Title: Danio rerio myo1eb (Myosin IEb) [F1QJK0]

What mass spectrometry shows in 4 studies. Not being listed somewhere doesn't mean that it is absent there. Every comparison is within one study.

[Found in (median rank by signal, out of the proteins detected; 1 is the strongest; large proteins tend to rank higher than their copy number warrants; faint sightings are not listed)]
sperm	no. 1200 of 4700 (1 study)
larval trunk	no. 2300 of 5700 (1 study)
embryo	no. 3700 of 7700 (1 study)
larva	no. 3500 of 6000 (1 study)